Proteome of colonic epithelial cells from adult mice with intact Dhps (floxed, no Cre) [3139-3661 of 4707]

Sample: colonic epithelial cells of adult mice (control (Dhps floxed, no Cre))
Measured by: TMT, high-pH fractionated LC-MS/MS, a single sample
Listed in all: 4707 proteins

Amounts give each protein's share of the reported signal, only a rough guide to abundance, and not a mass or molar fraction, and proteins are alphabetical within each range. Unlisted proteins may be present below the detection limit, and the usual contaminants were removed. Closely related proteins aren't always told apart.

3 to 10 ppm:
Gene,Protein
Aak1,AP2-associated protein kinase 1
Abca3,Phospholipid-transporting ATPase ABCA3
Abcb6,ATP-binding cassette sub-family B member 6
Abcd4,Lysosomal cobalamin transporter ABCD4
Abcf3,ATP-binding cassette sub-family F member 3
Acap2,"Arf-GAP with coiled-coil, ANK repeat and PH domain-containing protein 2"
Ada,Adenosine deaminase
Adam17,Disintegrin and metalloproteinase domain-containing protein 17
Adam9,Disintegrin and metalloproteinase domain-containing protein 9
Adprh,ADP-ribosylhydrolase ARH1
Adprs,ADP-ribosylhydrolase ARH3
Aftph,Aftiphilin
Agfg1,Arf-GAP domain and FG repeat-containing protein 1
Ahsg,Alpha-2-HS-glycoprotein
Aip,AH receptor-interacting protein
Akt1s1,Proline-rich AKT1 substrate 1
Alas1,"5-aminolevulinate synthase, non-specific, mitochondrial"
Alg1,Chitobiosyldiphosphodolichol beta-mannosyltransferase
Alg11,"GDP-Man:Man(3)GlcNAc(2)-PP-Dol alpha-1,2-mannosyltransferase"
Alg13,UDP-N-acetylglucosamine transferase subunit ALG13
Alg14,UDP-N-acetylglucosamine transferase subunit ALG14
Alg6,"Dolichyl pyrophosphate Man9GlcNAc2 alpha-1,3-glucosyltransferase"
Amacr,Alpha-methylacyl-CoA racemase
Ampd2,AMP deaminase 2
Anapc1,Anaphase-promoting complex subunit 1
Angel2,Protein angel homolog 2
Ankrd17,Ankyrin repeat domain-containing protein 17
Ano9,Anoctamin-9
Ap4e1,AP-4 complex subunit epsilon-1
Aplp2,Amyloid beta precursor like protein 2
Appl1,DCC-interacting protein 13-alpha
Aqr,RNA helicase aquarius
Araf,Serine/threonine-protein kinase A-Raf
Arfgef3,Brefeldin A-inhibited guanine nucleotide-exchange protein 3
Arfip2,Arfaptin-2
Arfrp1,ADP-ribosylation factor-related protein 1
Arhgap12,Rho GTPase-activating protein 12
Arhgap17,Rho GTPase-activating protein 17
Arhgap21,Rho GTPase-activating protein 21
Arhgef5,Rho guanine nucleotide exchange factor 5
Arhgef7,Rho guanine nucleotide exchange factor 7
Arid2,AT-rich interactive domain-containing protein 2
Arid4a,AT-rich interactive domain-containing protein 4A
Arpp19,cAMP-regulated phosphoprotein 19
Aspscr1,Tether containing UBX domain for GLUT4
Atg12,Ubiquitin-like protein ATG12
Atp6ap1,V-type proton ATPase subunit S1
Atraid,All-trans retinoic acid-induced differentiation factor
Atxn2,Ataxin-2
B4galnt3,"Beta-1,4-N-acetylgalactosaminyltransferase 3"
B4gat1,"Beta-1,4-glucuronyltransferase 1"
Bag3,BAG family molecular chaperone regulator 3
Bag5,BAG family molecular chaperone regulator 5
Banf1,Barrier-to-autointegration factor
Basp1,Brain acid soluble protein 1
Bco2,"Carotenoid-cleaving dioxygenase, mitochondrial"
Bin1,Myc box-dependent-interacting protein 1
Bola1,BolA-like protein 1
Borcs5,BLOC-1-related complex subunit 5
Brd3,Bromodomain-containing protein 3
Bud31,Protein BUD31 homolog
Bysl,Bystin
Carmil1,F-actin-uncapping protein LRRC16A
Cars1,"Cysteine--tRNA ligase, cytoplasmic"
Cars2,"Probable cysteine--tRNA ligase, mitochondrial"
Casz1,Zinc finger protein castor homolog 1
Cavin3,Caveolae-associated protein 3
Cc2d1b,Coiled-coil and C2 domain-containing protein 1B
Ccdc134,Coiled-coil domain-containing protein 134
Ccny,Cyclin-Y
Cdc40,Pre-mRNA-processing factor 17
Cdc42bpg,Serine/threonine-protein kinase MRCK gamma
Cdk7,Cyclin-dependent kinase 7
Cdkal1,Threonylcarbamoyladenosine tRNA methylthiotransferase
Cdkn2aip,CDKN2A-interacting protein
Cers5,Ceramide synthase 5
Cfap20,Cilia- and flagella-associated protein 20
Clasp2,CLIP-associating protein 2
Clic5,Chloride intracellular channel protein 5
Clip2,CAP-Gly domain-containing linker protein 2
Cmc2,COX assembly mitochondrial protein 2 homolog
Cmtm6,CKLF-like MARVEL transmembrane domain-containing protein 6
Cnn3,Calponin-3
Cnot2,CCR4-NOT transcription complex subunit 2
Cnot3,CCR4-NOT transcription complex subunit 3
COA4,"Cytochrome c oxidase assembly factor 4 homolog, mitochondrial"
Cog8,Conserved oligomeric Golgi complex subunit 8
Cops6,COP9 signalosome complex subunit 6
Coro7,Coronin-7
Cox11,"Cytochrome c oxidase assembly protein COX11, mitochondrial"
Cpped1,Serine/threonine-protein phosphatase CPPED1
Creg1,Protein CREG1
Cryz,Quinone oxidoreductase
Csnk1e,Casein kinase I isoform epsilon
Ctbs,Di-N-acetylchitobiase
Ctps1,CTP synthase 1
Ctr9,RNA polymerase-associated protein CTR9 homolog
Cttnbp2nl,CTTNBP2 N-terminal-like protein
Cul5,Cullin-5
Cwc27,Spliceosome-associated protein CWC27 homolog
Cyp2d26,Cytochrome P450 2D26
Cyp2j6,Cytochrome P450 2J6
Cyp39a1,24-hydroxycholesterol 7-alpha-hydroxylase
Dda1,DET1- and DDB1-associated protein 1
Denr,Density-regulated protein
Dhrs3,Short-chain dehydrogenase/reductase 3
Dhx32,Putative pre-mRNA-splicing factor ATP-dependent RNA helicase DHX32
Dlg3,Disks large homolog 3
Dnajb4,DnaJ homolog subfamily B member 4
Dnajc1,DnaJ homolog subfamily C member 1
Dnajc16,DnaJ homolog subfamily C member 16
Dnajc2,DnaJ homolog subfamily C member 2
Dock8,Dedicator of cytokinesis protein 8
Dpy19l4,Probable C-mannosyltransferase DPY19L4
Dpy30,Protein dpy-30 homolog
Drg2,Developmentally-regulated GTP-binding protein 2
Dynlrb1,Dynein light chain roadblock-type 1
Edf1,Endothelial differentiation-related factor 1
Efcab14,EF-hand calcium-binding domain-containing protein 14
Efl1,Elongation factor-like GTPase 1
Efnb2,Ephrin-B2
Eif2b5,Translation initiation factor eIF2B subunit epsilon
Eif4e,Eukaryotic translation initiation factor 4E
Eif4g3,Eukaryotic translation initiation factor 4 gamma 3
Eif6,Eukaryotic translation initiation factor 6
Elp1,Elongator complex protein 1
Eml2,Echinoderm microtubule-associated protein-like 2
Enpp4,Bis(5'-adenosyl)-triphosphatase enpp4
Ep300,Histone acetyltransferase p300
Epb41l4b,Band 4.1-like protein 4B
Epha2,Ephrin type-A receptor 2
Erc1,ELKS/Rab6-interacting/CAST family member 1
Evpl,Envoplakin
Exd2,Exonuclease 3'-5' domain-containing protein 2
Exoc2,Exocyst complex component 2
Exosc5,Exosome complex component RRP46
F2rl1,Proteinase-activated receptor 2
Fabp5,Fatty acid-binding protein 5
Fam107b,Protein FAM107B
Fam210a,Protein FAM210A
Fam241b,Protein FAM241B
Fam83h,Protein FAM83H
Fam91a1,Protein FAM91A1
Fau,Ubiquitin-like FUBI-ribosomal protein eS30 fusion protein
Fcgrt,IgG receptor FcRn large subunit p51
Fhip2a,FHF complex subunit HOOK interacting protein 2A
Flrt3,Leucine-rich repeat transmembrane protein FLRT3
Fndc3b,Fibronectin type III domain-containing protein 3B
Foxk1,Forkhead box protein K1
Foxred1,FAD-dependent oxidoreductase domain-containing protein 1
Frg1,Protein FRG1
FRRS1,Ferric-chelate reductase 1
Fyco1,FYVE and coiled-coil domain-containing protein 1
Gatad2b,Transcriptional repressor p66-beta
Gatd1,Glutamine amidotransferase-like class 1 domain-containing protein 1
Gatm,"Glycine amidinotransferase, mitochondrial"
Gdi1,Rab GDP dissociation inhibitor alpha
Ggcx,Vitamin K-dependent gamma-carboxylase
Ggt6,Glutathione hydrolase 6
Glod5,Glyoxalase domain-containing protein 5
Gnl3,Guanine nucleotide-binding protein-like 3
Gnpat,Dihydroxyacetone phosphate acyltransferase
Gnpnat1,Glucosamine 6-phosphate N-acetyltransferase
Golga7,Golgin subfamily A member 7
Golt1b,Vesicle transport protein GOT1B
Gpat4,Glycerol-3-phosphate acyltransferase 4
Gpc4,Glypican-4
Gphn,Gephyrin
Gpr180,Integral membrane protein GPR180
Gprc5a,Retinoic acid-induced protein 3
Gps1,COP9 signalosome complex subunit 1
Gramd4,GRAM domain-containing protein 4
Grtp1,Growth hormone-regulated TBC protein 1
Grwd1,Glutamate-rich WD repeat-containing protein 1
Gtf2b,Transcription initiation factor IIB
Gtf2f1,General transcription factor IIF subunit 1
Gtf2f2,General transcription factor IIF subunit 2
Guca2a,Guanylin
Guf1,"Translation factor Guf1, mitochondrial"
H2-T3,"H-2 class I histocompatibility antigen, TLA(B) alpha chain"
Hcls1,Hematopoietic lineage cell-specific protein
Hexim1,Protein HEXIM1
Hgfac,Hepatocyte growth factor activator serine protease
Hgsnat,Heparan-alpha-glucosaminide N-acetyltransferase
Hmbs,Porphobilinogen deaminase
Hnrnph1,Heterogeneous nuclear ribonucleoprotein H
Hpdl,4-hydroxyphenylpyruvate dioxygenase-like protein
Hspa14,Heat shock 70 kDa protein 14
Htt,Huntingtin
Ica1,Islet cell autoantigen 1
Igf2bp2,Insulin-like growth factor 2 mRNA-binding protein 2
Iglc2,Ig lambda-2 chain C region
Igsf3,Immunoglobulin superfamily member 3
Il10rb,Interleukin-10 receptor subunit beta
Ildr1,Immunoglobulin-like domain-containing receptor 1
Inip,SOSS complex subunit C
Inpp1,Inositol polyphosphate 1-phosphatase
Inppl1,"Phosphatidylinositol 3,4,5-trisphosphate 5-phosphatase 2"
Ints14,Integrator complex subunit 14
Ints3,Integrator complex subunit 3
Ints8,Integrator complex subunit 8
Irag2,"Inositol 1,4,5-triphosphate receptor associated 2"
Irf2bp1,Interferon regulatory factor 2-binding protein 1
Isca1,"Iron-sulfur cluster assembly 1 homolog, mitochondrial"
Isy1,Pre-mRNA-splicing factor ISY1 homolog
Isyna1,Inositol-3-phosphate synthase 1
Itln1,Intelectin-1a
Itsn1,Intersectin-1
Ivns1abp,Influenza virus NS1A-binding protein homolog
Jak1,Tyrosine-protein kinase JAK1
Jpt2,Jupiter microtubule associated homolog 2
Kct2,Keratinocyte-associated transmembrane protein 2
Kctd10,BTB/POZ domain-containing adapter for CUL3-mediated RhoA degradation protein 3
Kctd5,BTB/POZ domain-containing protein KCTD5
Kif1c,Kinesin-like protein KIF1C
Krtcap3,Keratinocyte-associated protein 3
Lactb,"Serine beta-lactamase-like protein LACTB, mitochondrial"
Las1l,Ribosomal biogenesis protein LAS1L
Lcn2,Neutrophil gelatinase-associated lipocalin
Lims1,LIM and senescent cell antigen-like-containing domain protein 1
Lmtk2,Serine/threonine-protein kinase LMTK2
Lpcat4,Lysophospholipid acyltransferase LPCAT4
Lpgat1,Acyl-CoA:lysophosphatidylglycerol acyltransferase 1
Lrch4,Leucine-rich repeat and calponin homology domain-containing protein 4
Lrrc8a,Volume-regulated anion channel subunit LRRC8A
Lyar,Cell growth-regulating nucleolar protein
Lztfl1,Leucine zipper transcription factor-like protein 1
Magi1,"Membrane-associated guanylate kinase, WW and PDZ domain-containing protein 1"
Magi3,"Membrane-associated guanylate kinase, WW and PDZ domain-containing protein 3"
Man2b2,Epididymis-specific alpha-mannosidase
Mapkapk2,MAP kinase-activated protein kinase 2
Marveld2,MARVEL domain-containing protein 2
Mboat1,Membrane-bound glycerophospholipid O-acyltransferase 1
Mcpt9,Mast cell protease 9
Me1,NADP-dependent malic enzyme
Med1,Mediator of RNA polymerase II transcription subunit 1
Med4,Mediator of RNA polymerase II transcription subunit 4
Med6,Mediator of RNA polymerase II transcription subunit 6
Mettl17,"Ribosome assembly protein METTL17, mitochondrial"
Mettl9,Protein-L-histidine N-pros-methyltransferase
Mff,Mitochondrial fission factor
Mfge8,Lactadherin
Mfsd10,Major facilitator superfamily domain-containing protein 10
Mfsd6,Major facilitator superfamily domain-containing protein 6
Mgll,Monoglyceride lipase
Micall2,MICAL-like protein 2
Mief1,Mitochondrial dynamics protein MID51
Mlst8,Target of rapamycin complex subunit LST8
Mnat1,CDK-activating kinase assembly factor MAT1
Mocs1,Molybdenum cofactor biosynthesis protein 1
Mri1,Methylthioribose-1-phosphate isomerase
Mrpl14,Large ribosomal subunit protein uL14m
Msh6,DNA mismatch repair protein Msh6
Msi2,RNA-binding protein Musashi homolog 2
Mt1,Metallothionein-1
Mt2,Metallothionein-2
Mtfmt,"Methionyl-tRNA formyltransferase, mitochondrial"
Mtfp1,Mitochondrial fission process protein 1
Mtfr1l,Mitochondrial fission regulator 1-like
Mtg1,Mitochondrial ribosome-associated GTPase 1
Mthfd2,"Bifunctional methylenetetrahydrofolate dehydrogenase/cyclohydrolase, mitochondrial"
Mtnd1,NADH-ubiquinone oxidoreductase chain 1
Myl9,Myosin regulatory light polypeptide 9
Myo1e,Unconventional myosin-Ie
Naa10,N-alpha-acetyltransferase 10
Naa35,"N-alpha-acetyltransferase 35, NatC auxiliary subunit"
Naa50,N-alpha-acetyltransferase 50
Naaa,N-acylethanolamine-hydrolyzing acid amidase
Naip2,Baculoviral IAP repeat-containing protein 1b
Nat10,RNA cytidine acetyltransferase
Nectin3,Nectin-3
Nedd4l,E3 ubiquitin-protein ligase NEDD4-like
Nelfa,Negative elongation factor A
Nelfb,Negative elongation factor B
Nelfe,Negative elongation factor E
Nemp1,Nuclear envelope integral membrane protein 1
Nfkb1,Nuclear factor NF-kappa-B p105 subunit
Nhlrc2,NHL repeat-containing protein 2
Nhp2,H/ACA ribonucleoprotein complex subunit 2
Nif3l1,NIF3-like protein 1
Noc2l,Nucleolar complex protein 2 homolog
Nop14,Nucleolar protein 14
Nqo2,Ribosyldihydronicotinamide dehydrogenase [quinone]
Nr3c1,Glucocorticoid receptor
Nub1,NEDD8 ultimate buster 1
Nudcd1,NudC domain-containing protein 1
Nudt9,"ADP-ribose pyrophosphatase, mitochondrial"
Nufip2,FMR1-interacting protein NUFIP2
Numb,Protein numb homolog
Oga,Protein O-GlcNAcase
Osbpl2,Oxysterol-binding protein-related protein 2
Osbpl9,Oxysterol-binding protein-related protein 9
Oxa1l,Mitochondrial inner membrane protein OXA1L
Oxsr1,Serine/threonine-protein kinase OSR1
Pak1ip1,p21-activated protein kinase-interacting protein 1
Pals2,Protein PALS2
Paox,Peroxisomal N(1)-acetyl-spermine/spermidine oxidase
Parn,Poly(A)-specific ribonuclease PARN
Parp1,Poly [ADP-ribose] polymerase 1
Parp3,Protein mono-ADP-ribosyltransferase PARP3
Parp4,Protein mono-ADP-ribosyltransferase PARP4
Paxbp1,PAX3- and PAX7-binding protein 1
Pde4dip,Myomegalin
Pex1,Peroxisomal ATPase PEX1
Pex11g,Peroxisomal membrane protein 11C
Pex6,Peroxisomal ATPase PEX6
Pfas,Phosphoribosylformylglycinamidine synthase
Pgap4,GPI-N-acetylgalactosamine transferase PGAP4
Pgs1,"CDP-diacylglycerol--glycerol-3-phosphate 3-phosphatidyltransferase, mitochondrial"
Phactr4,Phosphatase and actin regulator 4
Phpt1,14 kDa phosphohistidine phosphatase
Pi4k2a,Phosphatidylinositol 4-kinase type 2-alpha
Pi4ka,Phosphatidylinositol 4-kinase alpha
Pip4k2c,Phosphatidylinositol 5-phosphate 4-kinase type-2 gamma
Pkp1,Plakophilin-1
Pla2g10,Group 10 secretory phospholipase A2
Plg,Plasminogen
Pls3,Plastin-3
Pnliprp2,Pancreatic lipase-related protein 2
Poglut3,Protein O-glucosyltransferase 3
Polr1a,DNA-directed RNA polymerase I subunit RPA1
Polr1d,DNA-directed RNA polymerases I and III subunit RPAC2
Polr2c,DNA-directed RNA polymerase II subunit RPB3
Polr2g,DNA-directed RNA polymerase II subunit RPB7
Polr2h,"DNA-directed RNA polymerases I, II, and III subunit RPABC3"
Polr2l,"DNA-directed RNA polymerases I, II, and III subunit RPABC5"
Ppie,Peptidyl-prolyl cis-trans isomerase E
Ppih,Peptidyl-prolyl cis-trans isomerase H
Ppp1cb,Serine/threonine-protein phosphatase PP1-beta catalytic subunit
Ppp2r5e,Serine/threonine-protein phosphatase 2A 56 kDa regulatory subunit epsilon isoform
Ppp4r2,Serine/threonine-protein phosphatase 4 regulatory subunit 2
Ppp6r1,Serine/threonine-protein phosphatase 6 regulatory subunit 1
Pqbp1,Polyglutamine-binding protein 1
Prkaa2,5'-AMP-activated protein kinase catalytic subunit alpha-2
Prkra,Interferon-inducible double-stranded RNA-dependent protein kinase activator A
Prkrip1,PRKR-interacting protein 1
Prorp,Mitochondrial ribonuclease P catalytic subunit
Prrc2a,Protein PRRC2A
Psmb9,Proteasome subunit beta type-9
Psmd9,26S proteasome non-ATPase regulatory subunit 9
Ptgr1,Prostaglandin reductase 1
Ptprh,Receptor-type tyrosine-protein phosphatase H
Ptrhd1,Putative peptidyl-tRNA hydrolase PTRHD1
Pum3,Pumilio homolog 3
Q6PIU9,Uncharacterized protein FLJ45252 homolog
Q8VE95,UPF0598 protein C8orf82 homolog
Q9D7E4,UPF0449 protein C19orf25 homolog
Qrich1,Transcriptional regulator QRICH1
Rab13,Ras-related protein Rab-13
Rab19,Ras-related protein Rab-19
Rab27a,Ras-related protein Rab-27A
Rab43,Ras-related protein Rab-43
Rabgap1,Rab GTPase-activating protein 1
Ralgapa1,Ral GTPase-activating protein subunit alpha-1
Ralgapb,Ral GTPase-activating protein subunit beta
Rap2a,Ras-related protein Rap-2a
Rbbp5,Retinoblastoma-binding protein 5
Rbm26,RNA-binding protein 26
Rbm3,RNA-binding protein 3
Rbmx,"RNA-binding motif protein, X chromosome"
Rcc1,Regulator of chromosome condensation
Rcor1,REST corepressor 1
Rdh10,Retinol dehydrogenase 10
Reep4,Receptor expression-enhancing protein 4
Rela,Transcription factor p65
Retreg1,Reticulophagy regulator 1
Retreg3,Reticulophagy regulator 3
Rfc4,Replication factor C subunit 4
Rhob,Rho-related GTP-binding protein RhoB
Rhof,Rho-related GTP-binding protein RhoF
Ripk1,Receptor-interacting serine/threonine-protein kinase 1
Rnmt,mRNA cap guanine-N(7) methyltransferase
Rpa2,Replication protein A 32 kDa subunit
Rpe,Ribulose-phosphate 3-epimerase
Rpp30,Ribonuclease P protein subunit p30
Rreb1,Ras-responsive element-binding protein 1
Rrm1,Ribonucleoside-diphosphate reductase large subunit
Rrp1,Ribosomal RNA processing protein 1 homolog A
Rxylt1,Ribitol-5-phosphate xylosyltransferase 1
S100g,Protein S100-G
Sardh,"Sarcosine dehydrogenase, mitochondrial"
Saysd1,SAYSvFN domain-containing protein 1
Sbf1,Myotubularin-related protein 5
Scaf1,"Splicing factor, arginine/serine-rich 19"
Sco2,"Protein SCO2 homolog, mitochondrial"
Scyl1,N-terminal kinase-like protein
Scyl2,SCY1-like protein 2
Sdc1,Syndecan-1
Sdc4,Syndecan-4
Sdf2,Stromal cell-derived factor 2
Sdhaf2,"Succinate dehydrogenase assembly factor 2, mitochondrial"
Selenow,Selenoprotein W
Septin11,Septin-11
Serpina1b,Alpha-1-antitrypsin 1-2
Serpinc1,Antithrombin-III
Sgta,Small glutamine-rich tetratricopeptide repeat-containing protein alpha
Sh2d4a,SH2 domain-containing protein 4A
Shtn1,Shootin-1
Siae,Sialate O-acetylesterase
Sigirr,Single Ig IL-1-related receptor
Sipa1l3,Signal-induced proliferation-associated 1-like protein 3
Slc12a9,Solute carrier family 12 member 9
Slc25a25,Mitochondrial adenyl nucleotide antiporter SLC25A25
Slc25a40,Mitochondrial glutathione transporter SLC25A40
Slc25a46,Mitochondrial outer membrane protein SLC25A46
Slc27a1,Long-chain fatty acid transport protein 1
Slc2a13,Proton myo-inositol cotransporter
Slc30a7,Zinc transporter 7
Slc35e1,Solute carrier family 35 member E1
Slc5a1,Sodium/glucose cotransporter 1
Slpi,Antileukoproteinase
Smap,Small acidic protein
Smg8,Nonsense-mediated mRNA decay factor SMG8
Smndc1,Survival of motor neuron-related-splicing factor 30
Smpd4,Sphingomyelin phosphodiesterase 4
Snca,Alpha-synuclein
Snrnp27,U4/U6.U5 small nuclear ribonucleoprotein 27 kDa protein
Snx13,Sorting nexin-13
Snx7,Sorting nexin-7
Sowahb,Ankyrin repeat domain-containing protein SOWAHB
Sp1,Transcription factor Sp1
Sp3,Transcription factor Sp3
Spag7,Sperm-associated antigen 7
Specc1l,Cytospin-A
Spen,Msx2-interacting protein
Srd5a3,Polyprenal reductase
Srm,Spermidine synthase
Srpk1,SRSF protein kinase 1
Srsf4,Serine/arginine-rich splicing factor 4
Stard7,"StAR-related lipid transfer protein 7, mitochondrial"
Sting1,Stimulator of interferon genes protein
Stk4,Serine/threonine-protein kinase 4
Strip1,Striatin-interacting protein 1
Sts,Steryl-sulfatase
Stx16,Syntaxin-16
Stx3,Syntaxin-3
Sun1,SUN domain-containing protein 1
Sun2,SUN domain-containing protein 2
Supt16h,FACT complex subunit SPT16
Synpo,Synaptopodin
Sytl1,Synaptotagmin-like protein 1
Taf10,Transcription initiation factor TFIID subunit 10
Taf5,Transcription initiation factor TFIID subunit 5
Tbc1d13,TBC1 domain family member 13
Tbc1d8b,TBC1 domain family member 8B
Tbcd,Tubulin-specific chaperone D
Tcea1,Transcription elongation factor A protein 1
Tff3,Trefoil factor 3
Thbs4,Thrombospondin-4
Thumpd1,THUMP domain-containing protein 1
Thy1,Thy-1 membrane glycoprotein
Timm22,Mitochondrial import inner membrane translocase subunit Tim22
Tiprl,TIP41-like protein
Tm7sf2,Delta(14)-sterol reductase TM7SF2
Tmem115,Transmembrane protein 115
Tmem135,Transmembrane protein 135
Tmem177,Transmembrane protein 177
Tmem209,Transmembrane protein 209
Tmem222,Transmembrane protein 222
Tmem230,Transmembrane protein 230
Tmem41a,Transmembrane protein 41A
Tmem59,Transmembrane protein 59
Tmigd1,Transmembrane and immunoglobulin domain-containing protein 1
Tmub1,Transmembrane and ubiquitin-like domain-containing protein 1
Tnpo3,Transportin-3
Tollip,Toll-interacting protein
Tom1l2,TOM1-like protein 2
Tor3a,Torsin-3A
Tp53bp1,TP53-binding protein 1
Tpcn1,Two pore calcium channel protein 1
Tpd52l1,Tumor protein D53
Tppp,Tubulin polymerization-promoting protein
Trappc13,Trafficking protein particle complex subunit 13
Trappc2l,Trafficking protein particle complex subunit 2-like protein
Trappc5,Trafficking protein particle complex subunit 5
Trim14,Tripartite motif-containing protein 14
Trmt112,Multifunctional methyltransferase subunit TRM112-like protein
Tstd3,Thiosulfate sulfurtransferase/rhodanese-like domain-containing protein 3
Ttc39b,Tetratricopeptide repeat protein 39B
Ttll12,Tubulin--tyrosine ligase-like protein 12
Txlna,Alpha-taxilin
Txndc17,Thioredoxin domain-containing protein 17
Tyk2,Non-receptor tyrosine-protein kinase TYK2
Tyw1,S-adenosyl-L-methionine-dependent tRNA 4-demethylwyosine synthase TYW1
Uba5,Ubiquitin-like modifier-activating enzyme 5
Ubac2,Ubiquitin-associated domain-containing protein 2
Ube2v2,Ubiquitin-conjugating enzyme E2 variant 2
Ube2z,Ubiquitin-conjugating enzyme E2 Z
Ube3a,Ubiquitin-protein ligase E3A
Ube3c,Ubiquitin-protein ligase E3C
Ubl4a,Ubiquitin-like protein 4A
Ubl5,Ubiquitin-like protein 5
Ubr5,E3 ubiquitin-protein ligase UBR5
Urod,Uroporphyrinogen decarboxylase
Usp19,Ubiquitin carboxyl-terminal hydrolase 19
Usp47,Ubiquitin carboxyl-terminal hydrolase 47
Utp14a,U3 small nucleolar RNA-associated protein 14 homolog A
Uxs1,UDP-glucuronic acid decarboxylase 1
Vamp7,Vesicle-associated membrane protein 7
Virma,Protein virilizer homolog
Vps26a,Vacuolar protein sorting-associated protein 26A
Vps26b,Vacuolar protein sorting-associated protein 26B
Vps33b,Vacuolar protein sorting-associated protein 33B
Vps39,Vam6/Vps39-like protein
Vps52,Vacuolar protein sorting-associated protein 52 homolog
Vrk3,Serine/threonine-protein kinase VRK3
Washc2,WASH complex subunit 2
Wfdc2,WAP four-disulfide core domain protein 2
Wfs1,Wolframin
Wwp2,NEDD4-like E3 ubiquitin-protein ligase WWP2
Xpnpep3,Xaa-Pro aminopeptidase 3
Xrcc5,X-ray repair cross-complementing protein 5
Xrcc6,X-ray repair cross-complementing protein 6
Yipf4,Protein YIPF4
Zbtb7a,Zinc finger and BTB domain-containing protein 7A
Zbtb7b,Zinc finger and BTB domain-containing protein 7B
Zcchc8,Zinc finger CCHC domain-containing protein 8
Zdhhc17,Palmitoyltransferase ZDHHC17
Zdhhc5,Palmitoyltransferase ZDHHC5
Zfand1,AN1-type zinc finger protein 1
Zmat2,Zinc finger matrin-type protein 2
Znf830,Zinc finger protein 830
Zyx,Zyxin